**LBP (Lipopolysaccharide-binding protein), Bos taurus [Q2TBI0]**

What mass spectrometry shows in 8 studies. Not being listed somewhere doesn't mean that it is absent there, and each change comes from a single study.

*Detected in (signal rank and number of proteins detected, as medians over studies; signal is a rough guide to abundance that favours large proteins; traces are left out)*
  kefir (microbial community with Bos taurus) — no. 120 of 390 (1 study)
  milk somatic cells — no. 260 of 1500 (1 study)
  cottage cheese (microbial community with Bos taurus) — no. 230 of 700 (1 study)
  blood serum — no. 170 of 400 (1 study)
  milk — no. 190 of 410 (2 studies, 140 to 240)
  yogurt (microbial community with Bos taurus) — no. 250 of 580 (1 study)
  sour cream (microbial community with Bos taurus) — no. 220 of 400 (1 study)
  milk (Bos mutus with Bos taurus) — no. 250 of 410 (1 study)
  Brie cheese (microbial community with Bos taurus) — no. 500 of 1400 (1 study)
  submandibular gland — no. 1600 of 3100 (1 study)

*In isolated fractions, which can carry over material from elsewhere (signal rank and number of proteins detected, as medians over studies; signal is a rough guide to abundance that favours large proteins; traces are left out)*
  blood serum, filter-retained particles — no. 110 of 1100 (1 study)
  infant formula, extracellular vesicles — no. 98 of 480 (1 study)

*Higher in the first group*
  skimmed milk of mid-lactation Holstein cows | 5 days of high-intensity feed restriction vs before restriction | 1.8-fold (n=8)